== Cricetulus griseus I79_004332 – Heat shock 70 kDa protein 4 [G3H2C4] ==

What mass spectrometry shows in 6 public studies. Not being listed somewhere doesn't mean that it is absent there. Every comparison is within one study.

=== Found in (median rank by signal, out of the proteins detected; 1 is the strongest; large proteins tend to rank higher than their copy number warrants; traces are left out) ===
- CHO-K1 cells: rank 410 of 3700 (4 studies, 210 to 580)
- CHO cells: rank 240 of 1100 (1 study)
- CHO-K1GS cells: rank 950 of 4700 (1 study)

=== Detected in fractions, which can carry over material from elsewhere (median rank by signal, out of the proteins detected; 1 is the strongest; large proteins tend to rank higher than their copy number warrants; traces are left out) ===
- CHO cells, subcellular fractions pooled: rank 710 of 4600 (1 study)